## Protein GrpE (grpE) in Pseudomonas putida

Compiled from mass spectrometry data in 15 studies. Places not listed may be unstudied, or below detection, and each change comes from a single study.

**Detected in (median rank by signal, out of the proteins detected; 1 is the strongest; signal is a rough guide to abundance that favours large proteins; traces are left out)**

* cultured cells; no. 220 of 2000 (15 studies, middle half 170 to 250)

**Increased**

* CRISPRi PP_0368+PP_0812+PP_0814 vs control strain — Pseudomonas putida KT2440 CRISPRi strains engineered for isoprenol production — 1.6× (n=3)
* CRISPRi PP_0812+PP_0815+PP_4189 vs control strain — Pseudomonas putida KT2440 CRISPRi strains engineered for isoprenol production — 1.8× (n=3)

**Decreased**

* glucose with acetate vs glucose alone — Pseudomonas putida KT2440 wild-type strain cultures — 2.5× (n=3)
* evolved strain LSM1 vs parental strain JE3692, both in high sugar mixture medium — cells of engineered Pseudomonas putida KT2440 strains — 1.7× (n=4)